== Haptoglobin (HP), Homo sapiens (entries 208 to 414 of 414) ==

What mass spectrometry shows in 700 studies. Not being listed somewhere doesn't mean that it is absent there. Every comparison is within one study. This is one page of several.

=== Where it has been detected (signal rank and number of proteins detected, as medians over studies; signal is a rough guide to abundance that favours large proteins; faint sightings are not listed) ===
- gastric tumor tissue immune cells — no. 390 of 1600 (1 study)
- pancreatic islets — no. 710 of 5200 (2 studies, 120 to 1300)
- exocrine pancreas — no. 810 of 6700 (1 study)
- skeletal muscle interstitial fluid — no. 200 of 380 (1 study)
- Merkel cell carcinoma xenograft tumor (Homo sapiens with Mus musculus) — no. 1000 of 11000 (1 study)
- municipal wastewater influent (microbial community with Homo sapiens) — no. 980 of 9000 (1 study)
- tubulointerstitium — no. 380 of 1300 (1 study)
- hippocampus — no. 700 of 4200 (3 studies, 150 to 730)
- chorionic villus — no. 290 of 680 (1 study)
- entorhinal cortex — no. 780 of 4800 (1 study)
- colon goblet cells — no. 940 of 6800 (1 study)
- glioblastoma tumor — no. 640 of 3100 (1 study)
- iris — no. 610 of 2800 (1 study)
- brain — no. 780 of 4500 (4 studies, 300 to 1500)
- lung airway cells — no. 490 of 1500 (1 study)
- dentate gyrus — no. 880 of 4900 (1 study)
- feces — no. 340 of 610 (1 study)
- intracranial artery — no. 290 of 420 (1 study)
- blood platelets — no. 730 of 2600 (4 studies, 340 to 1100)
- kidney tubules — no. 1000 of 5000 (1 study)
- placenta — no. 610 of 1600 (3 studies, 500 to 790)
- neural retina — no. 440 of 810 (1 study)
- Huh7 xenograft tumor (Homo sapiens with Mus musculus) — no. 1000 of 4400 (1 study)
- peripheral blood mononuclear cells — no. 1200 of 6300 (3 studies, 840 to 1400)
- interventricular septum — no. 1200 of 5400 (1 study)
- dorsal subventricular zone — no. 470 of 770 (1 study)
- gastric tumor tissue — no. 660 of 1500 (1 study)
- prefrontal cortex — no. 690 of 1600 (3 studies, 130 to 1200)
- memory T cells — no. 1300 of 5500 (1 study)
- esophageal epithelium — no. 930 of 2500 (1 study)
- sensorimotor cortex — no. 1100 of 3200 (1 study)
- medulla oblongata — no. 1100 of 2900 (1 study)
- duodenum — no. 720 of 1300 (2 studies, 660 to 780)
- middle temporal gyrus — no. 1200 of 3200 (1 study)
- small airway — no. 1100 of 2600 (1 study)
- amygdala — no. 880 of 1700 (1 study)
- intermediate monocytes — no. 1400 of 4100 (1 study)
- AML blasts — no. 1600 of 5000 (1 study)
- peripheral blood AML blasts — no. 1700 of 5500 (1 study)
- Purkinje cells — no. 1300 of 3400 (1 study)
- temporal cortex — no. 1600 of 4800 (2 studies, 680 to 2500)
- epiretinal membrane — no. 780 of 1200 (1 study)
- infected red blood cells (Plasmodium falciparum with Homo sapiens) — no. 1000 of 1900 (1 study)
- leukemic stem/progenitor cells — no. 2500 of 7800 (1 study)
- Ewing sarcoma xenograft tumors (Homo sapiens with Mus musculus) — no. 2100 of 5600 (1 study)
- acute myeloid leukemia cells — no. 1900 of 4300 (1 study)
- peripheral blood leukemia cells — no. 2300 of 5600 (2 studies, 1500 to 3100)
- bone marrow plasma cells — no. 1900 of 3900 (1 study)
- umbilical cord blood — no. 1500 of 2200 (1 study)
- monocytes — no. 2100 of 3900 (1 study)
- peripheral blood leukocytes — no. 2400 of 4100 (1 study)
- sperm — no. 3200 of 6300 (2 studies, 1100 to 5200)

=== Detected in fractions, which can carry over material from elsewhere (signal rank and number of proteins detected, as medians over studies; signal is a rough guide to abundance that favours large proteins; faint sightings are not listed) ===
- blood plasma, extracellular vesicles (Homo sapiens with Mycobacterium tuberculosis) — no. 2 of 140 (1 study)
- primary hepatocytes, culture medium — no. 5 of 870 (1 study)
- blood serum, extracellular vesicles — no. 4 of 580 (2 studies, 2 to 7)
- ascites, soluble fraction — no. 4 of 380 (1 study)
- kidney machine perfusate, depleted of abundant proteins — no. 6 of 600 (1 study)
- blood serum, extracellular vesicles (Homo sapiens with Mycobacterium tuberculosis) — no. 5 of 390 (1 study)
- bone marrow, extracellular vesicles — no. 11 of 950 (1 study)
- blood serum, pH 7 aqueous phase fraction — no. 5 of 170 (1 study)
- platelet-rich fibrin bioink secretome, secretome — no. 5 of 130 (1 study)
- cerebrospinal fluid, extracellular vesicles — no. 12 of 680 (2 studies, 10 to 13)
- ascites, extracellular vesicles — no. 19 of 1600 (2 studies, 12 to 26)
- platelets, secretome — no. 21 of 1900 (1 study)
- blood serum, pH 3 aqueous phase fraction — no. 6 of 130 (1 study)
- endometrial tumor, extracellular vesicles — no. 17 of 900 (1 study)
- wound fluid, peptide fraction (<30 kDa filtrate) — no. 19 of 840 (1 study)
- leukocyte- and platelet-rich fibrin, culture medium — no. 21 of 900 (1 study)
- hippocampus, RIPA buffer extract — no. 48 of 4200 (1 study)
- blood plasma, extracellular vesicles (Homo sapiens with Leishmania infantum) — no. 13 of 300 (1 study)
- blood plasma, extracellular vesicles — no. 22 of 690 (16 studies, middle half 8 to 47)
- blood serum, pH 11 aqueous phase fraction — no. 12 of 180 (1 study)
- blood plasma, perchloric acid-soluble fraction — no. 24 of 660 (1 study)
- blood serum, polymeric IgA1 fraction — no. 6 of 36 (1 study)
- blood serum, depleted of abundant proteins — no. 21 of 420 (19 studies, middle half 12 to 52)
- ascites, depleted of abundant proteins — no. 21 of 420 (1 study)
- Brodmann area 39 cortex, sarkosyl-insoluble fraction — no. 39 of 1200 (1 study)
- HepG2 cells, culture medium — no. 38 of 1100 (1 study)
- hemodialysis filter membrane eluate, eluate — no. 37 of 1000 (1 study)
- dermis, salt-extractable matrix — no. 29 of 640 (1 study)
- breast milk, milk serum — no. 18 of 200 (1 study)
- liver, microsomes — no. 79 of 3800 (1 study)
- blood serum, monomeric IgA1 fraction — no. 8 of 33 (1 study)
- skin, cellular extract — no. 54 of 1500 (1 study)
- saliva, extracellular vesicles — no. 37 of 660 (3 studies, 37 to 47)
- bronchoalveolar lavage fluid, depleted of abundant proteins — no. 50 of 1200 (2 studies, 7 to 94)
- blood plasma, depleted of abundant proteins — no. 34 of 530 (36 studies, middle half 14 to 81)
- atherosclerotic plaque, culture medium — no. 35 of 470 (1 study)
- blood serum, pH 7 detergent phase fraction — no. 22 of 170 (1 study)
- liver, RIPA-soluble fraction — no. 84 of 2200 (1 study)
- wound fluid, peptides below 30 kDa — no. 19 of 110 (1 study)
- hippocampus, lysis buffer extract — no. 120 of 4300 (1 study)
- breast adipose tissue, extracellular vesicles — no. 87 of 2300 (1 study)
- cerebrospinal fluid, bead-enriched fraction — no. 55 of 880 (1 study)
- white matter, extracellular vesicles — no. 110 of 3500 (1 study)
- carotid atherosclerotic plaque, extracellular vesicles — no. 61 of 980 (2 studies, 35 to 87)
- frontal cortex, high-speed pellet — no. 66 of 1100 (1 study)
- aorta, anion exchange late peak — no. 71 of 1200 (1 study)
- lung, soluble fraction — no. 100 of 2300 (1 study)
- aqueous humor, depleted of abundant proteins — no. 50 of 530 (1 study)
- aortic valve, core matrisome extract — no. 59 of 740 (1 study)
- aorta, heparin cation exchange peak — no. 97 of 1900 (1 study)
- brain, sarkosyl-insoluble fraction — no. 120 of 2500 (1 study)
- gastric mucus, mucus — no. 79 of 970 (1 study)
- appendix, lysosome-enriched fraction — no. 120 of 2100 (1 study)
- retina, lysis buffer extract — no. 180 of 4400 (1 study)
- urine, extracellular vesicles — no. 85 of 960 (8 studies, middle half 47 to 200)
- blood serum, pH 3 detergent phase fraction — no. 33 of 140 (1 study)
- aorta, whole extract — no. 99 of 1200 (1 study)
- aorta, anion exchange early peak — no. 110 of 1200 (1 study)
- liver, low-speed pellet — no. 210 of 3600 (1 study)
- blood serum, pH 11 detergent phase fraction — no. 44 of 160 (1 study)
- aortic valve, extracellular vesicles — no. 110 of 900 (1 study)
- blood plasma, depleted of abundant proteins (Homo sapiens with Salmonella enterica) — no. 69 of 350 (1 study)
- blood plasma, bead-enriched proteins — no. 59 of 240 (1 study)
- blood plasma, extracellular vesicles (Mus musculus with Homo sapiens with Plasmodium vivax) — no. 63 of 250 (1 study)
- pericardial fluid, depleted of abundant proteins — no. 80 of 380 (1 study)
- fibroblasts, culture medium — no. 160 of 1300 (1 study)
- retina, RIPA buffer extract — no. 310 of 4600 (1 study)
- liver, RIPA-insoluble fraction — no. 180 of 1600 (1 study)
- frontal cortex, sarkosyl-insoluble fraction — no. 200 of 1400 (2 studies, 33 to 360)
- angular gyrus, sarkosyl-insoluble fraction — no. 500 of 7500 (1 study)
- brain, extracellular vesicles — no. 320 of 2400 (2 studies, 280 to 350)
- liver, mitochondria — no. 140 of 480 (1 study)
- lung, insoluble fraction — no. 250 of 1400 (1 study)
- neutrophils, cytosol — no. 210 of 980 (2 studies, 94 to 330)
- stomach, ultrafiltrate below 10 kDa — no. 290 of 1700 (1 study)
- cingulate gyrus, sarkosyl-insoluble fraction — no. 250 of 1100 (1 study)
- brain, total lysate — no. 310 of 1100 (1 study)
- middle frontal gyrus, membranes — no. 460 of 1700 (1 study)
- metastatic melanoma tissue, extracellular vesicles — no. 980 of 6000 (1 study)
- plasma cells, cell surface — no. 790 of 3500 (1 study)
- angular gyrus, Sarkosyl-soluble fraction — no. 970 of 4000 (1 study)
- cerebral cortex, microvessels — no. 1600 of 6100 (1 study)

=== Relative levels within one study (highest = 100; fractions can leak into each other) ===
- hepatocytes 100, Kupffer cells 20, hepatic stellate cells 1
- white adipose tissue 100, stromal vascular fraction 62, adipocytes 10
- fractions of blood plasma: extracellular vesicles 100, whole 71, depleted of abundant proteins 2
- gastric tumor stroma 100, gastric tumor tissue immune cells 34, gastric tumor tissue 22
- blood plasma 100, dermal interstitial fluid 18, red blood cells 1

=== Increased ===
- albumin-depleted amniotic fluid from pregnant women; about 26 weeks vs about 20 weeks of gestation: 3.3x (n=7)
- extracellular vesicles isolated from human amniotic fluid; term vs second trimester gestation: 36x (n=6)
- angular gyrus of human brain, sarkosyl-insoluble fraction; Alzheimer's disease vs age-matched controls: 1.9x (n=44)
- ascending colon biopsies from pediatric patients; Crohn's disease affected area vs control: 5.4x (n=32)
- ascending colon biopsies from pediatric patients; ulcerative colitis affected area vs control: 3.5x (n=30)
- Top14 abundant-protein-depleted blood plasma from adult humans; COVID-19 pneumonia vs healthy donors: 11x (n=10)
- blood plasma of children; MIS-C acute stage vs febrile viral infection: 1.9x (n=16)
- blood plasma of adult humans depleted of 14 abundant proteins; dilated cardiomyopathy vs healthy controls: 1.5x (n=25)
- blood plasma of adult humans; subacute spinal cord injury vs uninjured: 1.7x (n=15)
- high-abundance-protein-depleted serum from adult humans; COVID-19 patients vs healthy controls: 1.6x (n=7)
- laser-microdissected epithelial cells from human fallopian tube lesions and high-grade serous carcinoma; invasive carcinoma vs FOXJ1-negative epithelium: 2.7x (n=6)
- frontal cortex tissue homogenates from human donors; cerebral amyloid angiopathy vs non-demented controls (Braak 0-3): 2.1x (n=5)
- 3D spheroids of primary human hepatocytes; serum-free substitute vs fetal bovine serum at seeding, 1 week culture: 1.9x (n=4)
- 3D spheroids of primary human hepatocytes; serum-free substitute vs fetal bovine serum at seeding, 2 weeks culture: 1.8x (n=4)
- 3D spheroids of primary human hepatocytes; serum-free substitute vs fetal bovine serum at seeding, 3 weeks culture: 1.9x (n=4)
- infrarenal abdominal aorta tissue from human adults; aneurysm tissue without thrombus vs control aorta: 4.8x (n=5)
- laser-microdissected inner epidermis (excluding stratum corneum) of human skin biopsies; lesional psoriasis skin vs healthy control skin: 1.7x (n=8)
- intestinal biopsies (ileum or colon) from newly diagnosed, treatment-naive patients and healthy controls; Crohn's disease vs healthy control: 4.8x (n=67)
- stimulated whole saliva pooled from healthy adult volunteers; 0.22 um filtration vs non-processed: 3.4x (n=3)
- stimulated whole saliva pooled from healthy adult volunteers; 0.45 um filtration vs non-processed: 3.9x (n=3)
- stimulated whole saliva pooled from healthy adult volunteers; pasteurization (65 C, 30 min) vs non-processed: 2.5x (n=3)
- sonicate fluid from arthroplasty components removed at revision surgery from people; periprosthetic joint infection vs non-infectious arthroplasty failure: 3x (n=24)
- post-mortem middle temporal lobe grey matter from human donors; early-onset Alzheimer's disease vs age-matched cognitively unimpaired younger controls: 2.8x (n=11)
- post-mortem middle temporal lobe grey matter from human donors; late-onset Alzheimer's disease vs age-matched cognitively unimpaired older controls: 1.9x (n=31)
- urine of adult people; CKD stage 3 vs healthy controls: 7.8x (n=6)
- urine of adult people; CKD stage 5 vs healthy controls: 27x (n=6)
- urine of adult people; CKD stage 5 vs CKD stage 1: 10x (n=9)
- urine of people in living kidney transplantation; recipients 4 weeks after transplantation vs donors before transplantation: 10x (n=23)
- tissue-engineered human veins; reconditioning with whole blood vs decellularized: 5.7x (n=15)
- visceral abdominal adipose tissue of adults; severe obesity vs non-obese controls: 2.2x (n=16)

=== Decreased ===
- adrenal gland tissue from children; adrenocortical tumour vs normal adrenal tissue: 2.1x (n=32)
- abundant-protein-depleted blood plasma from adults with radiographic axial spondyloarthritis who responded to adalimumab; 14 weeks of adalimumab vs baseline, in responders: 3.8x (n=10)
- size-exclusion-isolated exosomes from blood plasma of adult humans; anti-tuberculosis treated pulmonary TB vs untreated pulmonary TB: 9.2x (n=3)
- blood plasma of children; MIS-C fully recovered vs MIS-C acute stage: 4.8x (n=8)
- large extracellular vesicles isolated from blood plasma of healthy adults; 7 days storage vs immediate processing, citrate tube: 5.9x (n=3)
- serum from human adults depleted of abundant proteins; 4 months after COVID-19 vs acute phase: 15x (n=16)
- serum of patients undergoing elective major surgery; end of surgery vs before surgery: 1.5x (n=20)
- serum of patients undergoing elective major surgery; first postoperative day vs before surgery: 2.5x (n=20)
- surgically resected breast tissue from patients with triple-negative breast cancer; triple-negative breast tumor vs matched adjacent non-tumor tissue: 4.9x (n=9)
- formalin-fixed paraffin-embedded tissue from colorectal cancer patients; primary colorectal cancer tumour vs normal colon tissue: 2x (n=16)
- colon tissue of patients with metastatic colorectal cancer; primary colorectal carcinoma vs normal adjacent mucosa: 4x (n=4)
- colorectal adenocarcinoma tissue of colorectal cancer patients vs colonic mucosa of colorectal cancer patients; colorectal adenocarcinoma vs matched benign colonic mucosa: 1.9x (n=15)
- esophageal biopsies from humans; Barrett's esophagus vs normal esophagus: 4.9x (n=5)
- differentiated human HepaRG hepatocyte-like cells; low-dose deoxynivalenol vs DMSO vehicle: 2.3x (n=4)
- differentiated human HepaRG hepatocyte-like cells; middle-dose deoxynivalenol vs DMSO vehicle: 2.8x (n=4)
- differentiated human HepaRG hepatocyte-like cells; high-dose deoxynivalenol vs DMSO vehicle: 2.4x (n=4)
- human HL-60 clone 15 cells; sodium butyrate plus IL-5 (5 days) vs undifferentiated: 1.8x (n=4)
- liver tissue from patients with hepatocellular carcinoma; hepatocellular carcinoma tumor vs adjacent non-tumor tissue: 2.5x (n=124)
- liver tissue of hepatocellular carcinoma patients; hepatocellular carcinoma tumor vs matched adjacent non-tumor tissue: 1.8x (n=8)
- formalin-fixed paraffin-embedded liver tissue from patients with hepatocellular carcinoma; lymphocyte-rich hepatocellular carcinoma vs adjacent normal tissue: 1.9x (n=13)
- RIPA-soluble protein fraction of human liver tissue; severe alcohol-related hepatitis vs healthy liver: 2x (n=11)
- surgically resected lung tissue from lung adenocarcinoma patients; lung adenocarcinoma vs matched adjacent normal lung: 3.3x (n=22)
- WHO grade I meningioma tumour tissue from patients; formalin-fixed paraffin-embedded vs fresh frozen preservation: 3.1x (n=8)
- skin biopsies of human volunteers and psoriasis patients; psoriatic lesional skin vs healthy skin: 2.7x (n=5)
- sputum of adults and adolescents; primary ciliary dyskinesia vs cystic fibrosis before therapy: 1.6x (n=29)

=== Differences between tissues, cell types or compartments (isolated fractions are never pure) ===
- Homo sapiens; primary adipocytes vs stromal vascular fraction: 6.2x lower (n=7)
- Homo sapiens ascites; EV-rich SEC fraction vs bulk protein SEC fraction: 7.8x lower (n=12)
- Homo sapiens blood plasma; extracellular vesicles vs neat plasma: 2.3x higher (n=2, technical repeats)
- extracellular vesicles isolated by density gradient from postmortem brain tissue of individuals with Alzheimer's disease; density fraction 4 (endo-lysosomal-enriched EVs) vs fraction 1 (plasma membrane-enriched EVs): 3x lower (n=8)
- extracellular vesicles isolated by density gradient from postmortem brain tissue of individuals with Alzheimer's disease; density fraction 8 vs fraction 1: 2.2x lower (n=5)
- archival FFPE triple-negative breast cancer tissue, laser-microdissected cellular neighborhoods; immune-enriched vs tumor-enriched cellular neighborhood: 5.6x higher (n=4)
- Homo sapiens; dermal interstitial fluid vs blood plasma: 4.1x lower (n=5)
- Homo sapiens; tumor cell regions vs cancer-associated fibroblast regions: 4.6x lower (n=3)
- FFPE IDH-wild-type glioblastoma tissue sections; yellow vs red HAVOC partition: 1.7x higher (n=3)
- Homo sapiens; hepatic stellate cells vs hepatocytes: 1400x lower (n=3)
- Homo sapiens; liver sinusoidal endothelial cells vs hepatocytes: quantified only in Hepatocytes (n=3)
- Homo sapiens; stroma vs tumor epithelium: 11x higher (n=15)
- Homo sapiens; red blood cells vs dermal interstitial fluid: 150x lower (n=5)